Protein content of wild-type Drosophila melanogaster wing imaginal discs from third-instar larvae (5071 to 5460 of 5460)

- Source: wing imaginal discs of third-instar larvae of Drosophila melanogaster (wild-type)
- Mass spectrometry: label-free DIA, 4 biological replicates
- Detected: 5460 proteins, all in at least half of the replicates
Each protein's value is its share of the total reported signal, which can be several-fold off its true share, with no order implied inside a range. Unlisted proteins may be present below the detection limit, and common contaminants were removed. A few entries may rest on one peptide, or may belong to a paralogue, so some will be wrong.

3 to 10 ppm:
- RE39769p (11906) [Q8SXZ6]
- LD25952p (Acbp7) [Q9VQI6]
- 5-aminolevulinate synthase (Alas) [O18680]
- Uncharacterized protein, isoform A (anon-EST:GressD1) [A1Z9I6]
- Mitochondrial inner membrane protease subunit (anon-EST:Posey267) [Q9VXR8]
- LD38634p (anon-WO0118547.426) [Q9VHW5]
- Acyl-CoA-binding domain-containing protein 6 (anox) [Q9VRG6]
- Gamma-secretase subunit Aph-1 (aph-1) [Q9VQG2]
- Argininosuccinate lyase, isoform B (Argl) [Q9VLG9]
- ADP ribosylation factor-like 4, isoform B (Arl4) [H9XVM3]
- ABC transporter expressed in trachea, isoform A (Atet) [Q9VQY4]
- Protein quiver (atilla) [Q9VK99]
- Ataxin-10 (Atxn10) [B7YZJ4]
- Ataxin-7 (Atxn7) [Q9VQB6]
- Probable RNA-binding protein 18 (BcDNA:AT01764) [X2JBU2]
- FI03949p (BcDNA:GH02340) [Q9VZZ7]
- Myb/SANT-like DNA-binding domain-containing protein (BcDNA:LD02427) [Q9VL26]
- RE27552p (BcDNA:RE27552) [Q8SX38]
- Heat shock factor-binding protein 1 (BcDNA:RE36920) [Q9VK90]
- MIP21654p (BcDNA:RH42907) [Q8IQB7]
- Uncharacterized protein, isoform B (Bicra) [A0A0B4KI51]
- BLOC-1-related complex subunit 5 (BORCS5) [Q9VYT1]
- Beadex, isoform D (Bx) [M9PI02]
- Calsyntenin-1 (Cals) [Q9V498]
- Serine/threonine-protein phosphatase 2B catalytic subunit 1 (CanA1/Pp2B-14D/CanA-14F) [P48456]
- Protein MIX23 (Ccdc58) [Q9VW41]
- Holocytochrome c-type synthase (Cchl) [Q9VD55]
- Phosphatidate cytidylyltransferase, photoreceptor-specific (Cds) [P56079]
- asparaginase (CG-6428) [Q9W4N6]
- Uncharacterized protein, isoform C (CG15785) [M9MS70]
- VWFA and cache domain-containing protein CG16868 (CG16868) [Q5BI42]
- LD01461p (CG17014) [Q95RY2]
- LD18032p (CG17465) [Q9VIK7]
- Persulfide dioxygenase ETHE1, mitochondrial (CG30022;CG30023) [Q86PD3]
- BLOC-1-related complex subunit 8 homolog (CG32590) [Q8IR45]
- Single-pass membrane and coiled-coil domain-containing protein 4 homolog (CG33169) [Q8SY72]
- IP19903p (CG3884-RB) [C6SV36]
- Uncharacterized protein, isoform A (CG4093) [Q9W1L2]
- FI06485p (CG7090) [Q8IRN0]
- Tonsoku-like protein (CG7457) [Q9VSA4]
- GH23453p (CG8054) [Q961H2]
- Cleavage and polyadenylation specificity factor subunit 4 (Clp) [Q9VPT8]
- Centrobin, isoform A (Cnb) [Q9I7U5]
- Conserved oligomeric Golgi complex subunit 6 (Cog6) [Q9V564]
- Conserved oligomeric Golgi complex subunit 7 (Cog7) [Q9VAD6]
- Protoheme IX farnesyltransferase, mitochondrial (Cox10) [Q9VKZ1]
- Cuticular protein 47Ec (Cpr47Ec) [A1Z8H4]
- Cyclic AMP response element-binding protein A (CrebA) [P29747]
- FI21252p1 (CT12588) [Q9W0X9]
- Crossveinless c, isoform C (cv-c) [A8JR05]
- Cylindromatosis, isoform D (CYLD) [Q8IPC5]
- Probable cytochrome P450 28d1 (Cyp28d1) [Q9VMT5]
- Aromatic-L-amino-acid decarboxylase (Ddc/amd) [P05031]
- Dynein heavy chain at 16F (Dhc16F) [Q9VWZ3]
- Cytochrome P450 302a1, mitochondrial (dib) [Q9NGX9]
- FI21292p1 (Dmel\CG10793) [Q9V3N5]
- GEO05133p1 (Dmel\CG11523) [Q9VNV2]
- FGGY carbohydrate kinase domain-containing protein (Dmel\CG11594) [Q9VZJ8]
- LD46233p (Dmel\CG12299) [Q9VKQ7]
- RE23632p (Dmel\CG12746) [Q8IGV3]
- RH64960p (Dmel\CG12818) [Q9VH00]
- Zinc finger CCHC domain-containing protein 4 (Dmel\CG12863) [A1Z9S8]
- FI21814p1 (Dmel\CG13016) [A1Z9L5]
- FI20150p1 (Dmel\CG13204) [A1Z8K2]
- RE15974p (Dmel\CG13377) [Q9W5H1]
- Uncharacterized protein, isoform B (Dmel\CG13895) [M9PDR6]
- FI18408p1 (Dmel\CG14316) [Q9VED2]
- LD39211p (Dmel\CG14764) [Q7K0S1]
- GEO12084p1 (Dmel\CG15369) [Q9W370]
- GEO10831p1 (Dmel\CG15535) [Q9VA82]
- IP09718p (Dmel\CG15601) [Q9VXR4]
- Synaptic plasticity regulator PANTS (Dmel\CG15908) [Q4QPU3]
- Purple acid phosphatase (Dmel\CG1637) [X2JB52]
- Uncharacterized protein, isoform A (Dmel\CG1647) [Q9VAT1]
- LD44910p (Dmel\CG16896) [Q9W0Z4]
- RE41485p (Dmel\CG17032) [Q9VUV8]
- LD15658p (Dmel\CG17490) [Q95RQ7]
- Eb1, isoform F (Dmel\CG18190) [A1Z6P3]
- LD22456p (Dmel\CG2938) [Q9W4P0]
- FI07242p (Dmel\CG30001) [A1Z7Z8]
- GM01152p (Dmel\CG3040) [Q9W3T9]
- Peptide deformylase (Dmel\CG31373) [Q8INL3]
- Uncharacterized protein, isoform C (Dmel\CG31635) [M9PCB8]
- BcDNA.GH07269 (Dmel\CG31705) [Q9VKG4]
- RE07960p (Dmel\CG32147) [Q8SZB7]
- Protein YIPF (Dmel\CG3652) [Q9VQZ0]
- EG:132E8.3 protein (Dmel\CG3719) [O76877]
- Oxysterol-binding protein (Dmel\CG3860) [A0A0B4LGH8]
- Protein SREK1IP1 (Dmel\CG3918) [Q9W3Z5]
- LD09868p (Dmel\CG4022) [Q9VSY1]
- Transmembrane protein 141 (Dmel\CG42488) [E1JIX4]
- GEO02620p1 (Dmel\CG42497) [E1JGR3]
- Uncharacterized protein, isoform D (Dmel\CG4896) [A0A023GRW3]
- FI04601p (Dmel\CG5116) [Q9VBQ7]
- EG:BACR19J1.2 protein (Dmel\CG5254) [Q9V3T2]
- Amine oxidase domain-containing protein (Dmel\CG6034) [Q9VVK2]
- Transmembrane protein 192 (Dmel\CG7523) [Q9VEH2]
- Uncharacterized protein, isoform B (Dmel\CG7906) [M9PF81]
- GEO08281p1 (Dmel\CG8066) [Q9VFI3]
- FI03680p (Dmel\CG8128) [Q9VXR9]
- LD02690p (Dmel\CG8155) [Q5BI03]
- LP10445p (Dmel\CG8300) [Q9W3S3]
- LD30408p (Dmel\CG8617) [Q7K4P0]
- Uncharacterized protein, isoform A (Dmel\CG8671) [Q9VID5]
- Uncharacterized protein, isoform C (Dmel\CG8927) [Q9VEY0]
- Palmitoyltransferase (Dnz1) [Q9VKN8]
- Deubiquitinating apoptotic inhibitor, isoform A (DUBAI) [Q7JQI1]
- Dusky (dy) [Q9VYU7]
- Dual specificity tyrosine-phosphorylation-regulated kinase 2 (Dyrk2) [Q9V3D5]
- Ethanolamine kinase (eas) [P54352]
- N-acetyltransferase eco (eco) [Q9VS50]
- Uncharacterized protein, isoform E (EG:100G7.6) [Q9W4V1]
- EG:BACR42I17.10 protein (EG:BACR42I17.10) [Q9V3C6]
- E3 ubiquitin-protein ligase NRDP1 (elgi) [Q9VUV7]
- LD01482p (Elmod) [Q9VI65]
- ER membrane protein complex subunit 10, isoform C (EMC10) [Q8IPT0]
- Membrane magnesium transporter (EMC5) [Q9VJ25]
- EGF domain-specific O-linked N-acetylglucosamine transferase (Eogt) [Q9VQB7]
- Uncharacterized protein, isoform G (FBgn0058460) [A0A021WW64]
- peptidylprolyl isomerase (Fkbp14) [A0A0B4K7C5]
- Folylpolyglutamate synthase (Fpgs) [Q9VYL1]
- UDP-sugar transporter UST74c (frc) [Q95YI5]
- WD repeat-containing and planar cell polarity effector protein fritz (frtz) [Q9VQ36]
- Protein fuzzy (fuz) [O16868]
- (S)-3-amino-2-methylpropionate transaminase (Gabat) [Q9VW68]
- Palmitoyltransferase (GABPI) [Q9VQK9]
- GRIP and coiled-coil domain containing 88 kDa (GCC88) [Q9VGR1]
- Gem-associated protein 4c (Gem4c/Gem4b/Glos) [Q8IRS9]
- Glucose dehydrogenase [FAD, quinone] (Gld) [P18173]
- glutaminase (GLS) [Q1RL13]
- Glutaredoxin-related protein 5, mitochondrial (Grx5) [Q8SXQ5]
- Glutathione S transferase O1 (GstO1) [Q9VSL6]
- GXIVsPLA2, isoform A (GXIVsPLA2) [Q9VUV6]
- Protein hobbit (hob) [Q9VZS7]
- Hormone-sensitive lipase, isoform A (Hsl) [Q7JR83]
- Alpha/beta hydrolase 1, isoform A (Hydr1) [A1Z7Q7]
- Jonah 25Bi (Jon25Bi) [Q9VMX7]
- Kon-tiki, isoform B (kon) [Q9VJ82]
- AT08303p (ksr) [Q24171]
- Ragulator complex protein LAMTOR1 (Lamtor1) [Q9VW73]
- Protein lap1 (Lap1) [Q9V780]
- Lipoyl synthase, mitochondrial (Las) [Q7JQW6]
- Short-chain dehydrogenase/reductase 3 (Ldsdh1) [Q9W3K9]
- Protein limb expression 1 homolog (lft) [Q9VKY1]
- AF4/FMR2 family member lilli (lilli) [Q9VQI9]
- Protein lines (lin) [Q9V4Z9]
- Lipase 4, isoform C (Lip4) [M9PCU5]
- Alpha-mannosidase (LManV) [Q9VLI0]
- AT07979p2 (lmgB) [Q9VLJ5]
- Lipophorin receptor 1, isoform K (LpR2) [A8JRD0]
- FI19443p1 (lqf) [Q9VS85]
- Iron-sulfur cluster assembly 1 homolog, mitochondrial (MagR) [Q8T3X9]
- Serine/threonine-protein kinase 11-interacting protein (mdcds_8484) [M9PCP3]
- Myocyte-specific enhancer factor 2 (Mef2) [P40791]
- Mitochondrial pyruvate carrier 1 (Mpc1) [Q7KSC4]
- RING-type E3 ubiquitin transferase (Mrgn1) [Q9VY98]
- Myocardin-related transcription factor, isoform H (Mrtf) [B7Z043]
- Augmin complex subunit msd5 (msd5) [Q9W0G6]
- Msr-110, isoform C (Msr-110) [Q8IQ63]
- Myc proto-oncogene protein (Myc) [Q9W4S7]
- Nicotinic acetylcholine receptor beta 3 (Dbeta3) subunit (nAChRbeta3) [Q9VPQ8]
- N-acetyl-D-glucosamine kinase (Nagk) [Q9VF86]
- NADH dehydrogenase [ubiquinone] 1 beta subcomplex subunit 5, mitochondrial (ND-SGDH) [Q9VTU2]
- GH10112p (nec) [Q7JWX3]
- Neprilysin-like 18 (Nepl18) [Q9VAS2]
- Neuralized E3 ubiquitin protein ligase 4 (Neurl4) [A0A1L4AAD6]
- Uncharacterized protein, isoform B (Nirvana) [Q8IQT4]
- Nicotinamide-nucleotide adenylyltransferase (Nmnat) [Q9VC03]
- GATOR complex protein NPRL3 (Nprl3) [Q9VUB4]
- Nuclear fallout, isoform J (nuf) [M9ND89]
- Nuf2 (Nuf2) [Q9VM45]
- Nuclear pore glycoprotein p62 (Nup62) [Q7JXF5]
- Probable 2-oxoadipate dehydrogenase complex component E1 homolog (Oadh) [Q9VA02]
- Out at first protein (oaf) [Q9NLA6]
- Ovaries absent, isoform A (ova) [Q9VL20]
- Transcriptional regulator ovo (ovo) [P51521]
- Dual 3',5'-cyclic-AMP and -GMP phosphodiesterase 11 (Pde11) [Q9VJ79]
- Pyridoxal kinase (Pdxk) [Q7KUC2]
- Tectonin beta-propeller repeat-containing protein (Pex23) [Q9VWB0]
- Post-GPI attachment to proteins factor 3 (PGAP3) [Q7K0P4]
- procollagen-proline 4-dioxygenase (PH4alphaSG2) [Q9I7H5]
- IP07787p (PIG-H) [Q9VHX6]
- RH09188p (pippin) [Q8MLQ7]
- FI06413p (pira) [Q9VYJ5]
- cAMP-dependent protein kinase catalytic subunit 2 (Pka-C2) [P16911]
- Peroxisomal membrane protein 34, isoform A (PMP34) [Q9VZD9]
- DNA replication complex GINS protein PSF1 (Psf1) [Q9W0I7]
- Protein patched (ptc) [P18502]
- Plexus, isoform A (px) [Q9W244]
- Quaking related 54B, isoform E (qkr54B) [A0A0B4KFT9]
- Cell cycle checkpoint control protein Rad9 (Rad9) [O96533]
- Uncharacterized protein, isoform A (RalGPS) [Q0E949]
- Protein-cysteine N-palmitoyltransferase Rasp (rasp) [Q9VZU2]
- Raw, isoform A (raw) [Q9VLI4]
- LD23155p (Rbpn-5) [Q9W2M0]
- LD29542p (Rbsn-5) [Q9VLS5]
- LD22649p (red) [Q961C8]
- DNA repair protein Rev1 (Rev1) [Q9W0P2]
- LD33331p (Rnb) [Q9VAH2]
- Large ribosomal subunit protein eL22 (RpL22-like) [Q9W1T1]
- Cell cycle negative regulator roughex (rux) [P50445]
- Synapse-associated protein of 47 kDa (Sap47) [Q960T2]
- Inactive serine protease scarface (scaf) [Q7K5M0]
- Vacuolar protein sorting-associated protein 54 (scat) [Q9VLC0]
- LD23309p (sced) [Q6NQZ5]
- Thioredoxin reductase-like selenoprotein T homolog CG3887 (SelT) [Q9VMV6]
- Sequoia, isoform A (seq) [A1Z995]
- Salivary glue protein Sgs-3 (Sgs3) [P02840]
- Protein alan shepard (shep) [Q8MSV2]
- GTPase-activating protein skywalker (sky) [Q9VIH7]
- Regucalcin (smp-30) [H8F4T3]
- GH11294p (SmydA-1) [Q7K561]
- Synaptosomal-associated protein (Snap24) [Q9VH76]
- Sno oncogene, isoform B (Snoo) [Q00G30]
- LD12265p (Snx21) [Q9VQG1]
- Sorbitol dehydrogenase (Sodh1) [O96299]
- Serine protease 7 (Sp7) [Q9V3Z2]
- CDC42 small effector protein homolog (Spec2) [Q9VNE7]
- Straw, isoform G (stw) [A0A0B4KF30]
- GH17661p (Targ2) [Q961L8]
- Trimethylguanosine synthase (Tgs1) [Q9VEA4]
- Protein TIS11 (Tis11) [P47980]
- Tartan, isoform B (trn) [M9PFH7]
- Toys are us (trus) [Q9VG62]
- tRNA-splicing endonuclease subunit Sen34 (Tsen34) [Q0E8E7]
- tRNA splicing endonuclease subunit 54 (Tsen54) [Q9VTV4]
- Protein N-terminal glutamine amidohydrolase (tun) [Q7K2Y9]
- Tweek, isoform J (tweek) [X2JA38]
- GEO12025p1 (Uxt) [Q9VJP9]
- ATP-dependent RNA helicase vasa (vas/bel) [P09052]
- 5'-nucleotidase (veil) [Q7K0L5]
- L-dopachrome tautomerase yellow-f2 (yellow-f2) [Q9VG08]
- Z band alternatively spliced PDZ-motif protein 66, isoform E (Zasp66) [Q8IQB4]
- Zinc finger protein RP-8, isoform A (Zfrp8) [Q9W1A3]
- Zinc transporter 63C, isoform F (ZnT63C) [M9PEG6]

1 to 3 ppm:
- Acyl-CoA binding protein 1, isoform A (Acbp1) [Q9VLS4]
- Alpha1,4-galactosyltransferase 1 (alpha4GT1) [Q9VQK4]
- 3,4-dihydroxyphenylacetaldehyde synthase (amd/Ddc) [P18486]
- Uncharacterized protein, isoform B (anon-AE003501.1) [Q59E43]
- Potential E3 ubiquitin-protein ligase ariadne-2 (ari-2) [O76924]
- AXIN1 up-regulated 1, isoform A (Axud1) [Q9U4G5]
- Pre-mRNA-splicing factor SPF27 (BCAS2) [Q9VAY6]
- Sodium-dependent transporter bedraggled (bdg) [Q0E961]
- B double prime 1, isoform A (Bdp1) [Q9VJZ3]
- Adenosine 5'-monophosphoramidase HINT3 (BP1006) [Q6IIA4]
- Bunker gear (bug) [Q7JXE1]
- Cathelicidin-like antimicrobial protein, isoform A (Camp) [Q8MRA9]
- CDC45L (Cdc45) [O96989]
- Uncharacterized protein, isoform C (CG13812) [Q9VW85]
- Uncharacterized protein, isoform H (CG17926) [M9NFP8]
- UPF0585 protein CG18661 (CG18661) [Q9VLF6]
- Gametogenetin-binding protein 2-like (CG2182) [Q9VNG1]
- Non-lysosomal glucosylceramidase (CG33090) [Q7KT91]
- Uncharacterized protein (CG34406) [R9PY35]
- Uncharacterized protein, isoform E (CG4037) [A0A0B4KEP6]
- MIP14151p (CG42460-RA) [C9QNZ6]
- Uncharacterized protein, isoform A (CG5134) [E1JGK8]
- Chemosensory protein B 38c (CheB38c) [Q9VIJ1]
- DnaJ homolog subfamily C member 5 homolog (Csp) [Q03751]
- Crossveinless 2 (cv-2) [Q9W2H2]
- Probable cytochrome P450 12a4, mitochondrial (Cyp12a4/Cyp12a5) [Q9VE00]
- Cytochrome P450 9b2 (Cyp9b2) [Q9V4I1]
- Cytochrome b5 (Cyt-b5) [Q9V4N3]
- Dorsal-related immunity factor Dif (Dif) [P98149]
- Protein dispatched (disp) [Q9VNJ5]
- FI01119p (Dmel\CG10462) [Q9VIS7]
- LD07624p (Dmel\CG10927) [Q7K157]
- RE13370p (Dmel\CG11370) [Q9VNS3]
- CDAN1-interacting nuclease 1 (Dmel\CG12713) [Q9VUU6]
- GEO10290p1 (Dmel\CG12929) [A1Z7W3]
- Uncharacterized protein, isoform B (Dmel\CG13373) [A8JUS8]
- GEO11166p1 (Dmel\CG13484) [Q9VUC4]
- Uncharacterized protein (Dmel\CG14285) [Q9VE10]
- Zinc finger protein 706 (Dmel\CG15715) [Q9VUU8]
- GEO11429p1 (Dmel\CG17107) [Q9VKS2]
- aminoacyl-tRNA hydrolase (Dmel\CG17327) [Q9VG06]
- Methionyl-tRNA formyltransferase, mitochondrial (Dmel\CG1750) [Q9V9Z0]
- LD39136p (Dmel\CG18011) [Q7K1V0]
- ADP-ribosylation factor-like protein 6-interacting protein 4 (Dmel\CG18428) [Q9VCD4]
- LD35215p (Dmel\CG2129) [Q9W3J4]
- LD36006p (Dmel\CG2519) [Q9VNC9]
- RE59279p (Dmel\CG3448) [Q9VSZ2]
- GH15431p (Dmel\CG3651) [Q9V9N9]
- C3H1-type domain-containing protein (Dmel\CG42382) [A1Z7R9]
- LD18062p1 (Dmel\CG42516) [E1JH07]
- Ubiquinol-cytochrome-c reductase complex assembly factor 2 (Dmel\CG46459) [A0A6H2EGA2]
- Uncharacterized protein, isoform A (Dmel\CG46466) [A0A6H2EEL7]
- Dynein light chain (Dmel\CG5359) [Q9VH45]
- LD07878p (Dmel\CG6928) [Q7K155]
- Chitin-binding type-2 domain-containing protein (Dmel\CG7298) [Q9VW90]
- LD14783p (Dmel\CG7341) [Q7K121]
- SD17025p (Dmel\CG7632) [Q9VP50]
- Uncharacterized protein (Dmel\CG8516) [Q9VH63]
- PX domain-containing protein kinase-like protein (Dmel\CG8726) [A1Z782]
- Mitochondrial pyruvate carrier (Dmel\CG9399) [Q9VHB1]
- FI04444p (Dmel\CG9498) [Q9VMF0]
- FI21220p1 (Dmel\CG9646) [A1ZAP1]
- Uncharacterized protein, isoform C (Dmel\CG9706) [A0A4D6K3L8]
- 3',5'-cyclic-AMP phosphodiesterase, isoform I (dnc) [Q9W4T4]
- Deoxynucleoside kinase (dnk) [Q9XZT6]
- LD47995p (dSLC5A3) [Q8SWV5]
- Deubiquitinating enzyme A, isoform E (Duba) [Q9VTK7]
- Serine protease ea (ea) [P13582]
- GH18858p (EG:103E12.2) [Q9W5B4]
- FI02064p (EG:EG0003.1) [A1ZAL4]
- Emei (emei) [Q9VTF5]
- Ero1-like protein (Ero1L) [Q9V3A6]
- F-box protein 11, isoform A (FBXO11) [Q9VH60]
- Glycogen-binding subunit 76A (Gbs-76A) [Q9VVY3]
- Golgi matrix protein 130 kD (GM130) [Q9W289]
- FI01423p (GstE3) [A1ZB68]
- Glutathione S transferase E6 (GstE7) [A1ZB71]
- FMN hydroxy acid dehydrogenase domain-containing protein (Hao) [A1Z8D3]
- Holocarboxylase synthetase, isoform C (Hcs) [A0A0B4LGM5]
- Hermaphrodite, isoform A (her) [Q9VJJ6]
- Homeobox protein homothorax (hth) [O46339]
- Hyls1 centriolar and ciliogenesis associated (Hyls1) [B7YZW2]
- Immune induced molecule 33, isoform A (IM33) [Q9VQT8]
- Integrator complex subunit 15 (IntS15) [Q9VPF9]
- Inositol-pentakisphosphate 2-kinase (Ipk1) [Q9W2Q7]
- Jonah 65Aiv (Jon65Aiii) [Q9VRS3]
- Ring canal kelch protein (kel) [Q04652]
- Tudor domain-containing protein krimp (krimp) [A1ZAC4]
- Probable multidrug resistance-associated protein lethal(2)03659 (l(2)03659) [P91660]
- Protein lethal(2)k10201 (l(2)k10201) [Q9V574]
- Lethal (3) 73Ah, isoform A (l(3)73Ah) [Q9VV77]
- LD12755p (l(3)L1231) [Q9VFH4]
- M6, isoform F (M6) [M9PGC0]
- Molybdopterin synthase catalytic subunit (Mocs2B) [Q9VBX2]
- Cytochrome c oxidase subunit 3 (mt:CoIII) [P00417]
- LD46604p (MYPT-75D) [Q8SY34]
- NADH dehydrogenase [ubiquinone] 1 alpha subcomplex assembly factor 4 (NdufAF4) [Q9VH39]
- Palmitoleoyl-protein carboxylesterase NOTUM (Notum) [Q9VUX3]
- GDP-fucose protein O-fucosyltransferase 2 (O-fut2) [Q9W589]
- Ornithine decarboxylase antizyme (Oda) [P54361]
- IP01303p (Opbp) [Q4V6Y6]
- RH17958p (p8) [Q9VKC5]
- Pterin-4-alpha-carbinolamine dehydratase (Pcd) [O76454]
- Putative polypeptide N-acetylgalactosaminyltransferase 9 (Pgant9) [Q8MRC9]
- Peptidoglycan-recognition protein LE (PGRP-LE) [Q9VXN9]
- DNA-directed RNA polymerase II subunit GRINL1A (Polr2M) [Q9VDY6]
- LD17001p (rdog) [Q961D3]
- Receptor expression enhancing protein A, isoform I (ReepA) [A0A0B4JCU3]
- Dynein light chain roadblock (robl) [Q7KMS3]
- Ubiquitin-ribosomal protein eL40 fusion protein (RpL40/Ubi-p63E/RpS27A) [P18101]
- Sarcomere length short, isoform B (sals) [Q9VGN4]
- Syndecan (Sdc) [P49415]
- U1 small nuclear ribonucleoprotein C (snRNP-U1-C) [Q9VE17]
- BM-40 (SPARC) [O97365]
- Signal recognition particle 9 kDa protein (Srp9) [Q9VSC1]
- Jak pathway signal transduction adaptor molecule (Stam) [Q9XTL2]
- Stumps, isoform E (stumps) [Q9VFI0]
- Extracellular sulfatase SULF-1 homolog (Sulf1) [Q9VEX0]
- Transport and Golgi organization protein 6 (Tango6) [Q9VJ29]
- RE74917p (tobi) [Q9VBR6]
- Troponin C, isoform 3 (TpnC73F/TpnC47D) [P47949]
- Transferrin (Tsf3) [A1ZAC0]
- Tetraspanin (Tsp39D) [Q9VID1]
- Protein turtle (tutl) [Q967D7]
- Homeotic protein ultrabithorax (Ubx) [P83949]
- Kinesin-like protein unc-104 (unc-104) [A1ZAJ2]
- Zinc finger protein ush (ush) [Q9VPQ6]
- Ubiquitin carboxyl-terminal hydrolase 12/46 homolog (Usp12-46) [Q9VCT9]
- FI16532p1 (Vha36-2) [A1Z8V7]
- LD45836p (Vps37B) [Q9VN88]
- Protein windbeutel (wbl) [O44342]
- Protein windpipe (wdp) [Q9W266]
- Transcription factor Zelda (zld) [Q9VWC6]

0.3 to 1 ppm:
- Actin-related protein 2/3 complex subunit 5 (Arpc5) [Q9VQD8]
- Putative gamma-glutamylcyclotransferase CG2811 (CG2811) [Q9W0Y2]
- IP19808p (CG34039-RA) [A8E6W0]
- Conserved oligomeric Golgi complex subunit 8 (Cog8) [Q9VKH0]
- Crossveinless (cv) [Q9W494]
- Cyclin Y, isoform A (CycY) [Q9VKF0]
- FI09636p (Dmel\CG17224) [Q0E8U4]
- LD27370p (Dmel\CG45071) [Q9VUK9]
- Uncharacterized protein, isoform A (Dmel\CG5084) [A1ZB17]
- Down syndrome cell adhesion molecule 4, isoform I (Dscam4) [M9PHS6]
- Ejaculatory bulb-specific protein 3 (EbpIII) [Q9W1C9]
- Serine/threonine-protein kinase haspin homolog (Haspin) [P83103]
- Heat shock protein 22 (Hsp22) [P02515]
- E2 ubiquitin-conjugating enzyme (morgue) [Q9Y165]
- phosphoenolpyruvate carboxykinase (GTP) (Pepck2) [Q7JXB5]
- Serpin 100A (Spn100A) [Q9VA48]
- CAAX prenyl protease (ste24c) [Q7JV41]
- TBC1 domain family member 7 (TBC1d7) [Q9VCC4]
- Machete (yip7) [Q9VRS4]

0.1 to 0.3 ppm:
- DNA polymerase epsilon subunit 3 (Chrac-14) [Q9V444]
- Cuticular protein 66D (Cpr66D) [Q9VSN3]
- Mrj, isoform E (mrj) [A8DYF7]